TGGT1_255190 Myosin C in Toxoplasma gondii

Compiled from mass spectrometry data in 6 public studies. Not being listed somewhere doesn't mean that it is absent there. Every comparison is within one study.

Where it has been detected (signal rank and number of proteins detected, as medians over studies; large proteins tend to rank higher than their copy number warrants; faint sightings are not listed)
tachyzoites  rank 580 of 4400 (3 studies, 310 to 810)
cultured cells  rank 560 of 2600 (1 study)

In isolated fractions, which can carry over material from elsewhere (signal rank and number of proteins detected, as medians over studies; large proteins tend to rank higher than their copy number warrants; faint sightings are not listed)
tachyzoites, secreted proteins  rank 160 of 610 (1 study)
tachyzoites, cytoskeleton  rank 220 of 980 (1 study)